**Sus scrofa Carboxypeptidase N catalytic chain (CPN1) [F1S8V7]**

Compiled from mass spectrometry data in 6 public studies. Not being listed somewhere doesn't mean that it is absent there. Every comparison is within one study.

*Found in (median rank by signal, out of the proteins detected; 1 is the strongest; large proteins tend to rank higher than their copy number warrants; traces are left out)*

blood plasma | #120 of 1000 (1 study)
blood serum | #180 of 320 (1 study)
lung | #4000 of 6100 (1 study)

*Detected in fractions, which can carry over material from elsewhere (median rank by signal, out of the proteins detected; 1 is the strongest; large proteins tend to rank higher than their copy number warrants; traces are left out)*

blood serum, depleted of abundant proteins | #69 of 390 (1 study)
blood plasma, depleted of abundant proteins | #150 of 1100 (1 study)
seminal plasma, extracellular vesicles | #310 of 1200 (1 study)

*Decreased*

abdominal sepsis with early APRV vs sham laparotomy [blood plasma of female Yorkshire pigs depleted of abundant proteins, 36 h into the experiment]: 2.1× (n=4)